Xenopus laevis serpinb6.L (MGC64421 protein)

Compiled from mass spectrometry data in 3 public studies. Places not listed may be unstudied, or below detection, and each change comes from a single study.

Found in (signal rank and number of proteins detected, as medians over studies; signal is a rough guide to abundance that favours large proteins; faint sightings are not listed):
  D11 blastomere; rank 67 of 430 (1 study)
  oocytes; rank 640 of 5100 (1 study)
  animal cap blastomeres; rank 280 of 740 (1 study)

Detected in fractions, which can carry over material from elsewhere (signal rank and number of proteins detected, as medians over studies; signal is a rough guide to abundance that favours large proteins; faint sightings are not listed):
  D11 blastomere, aspirated subcellular portion; rank 62 of 1200 (1 study)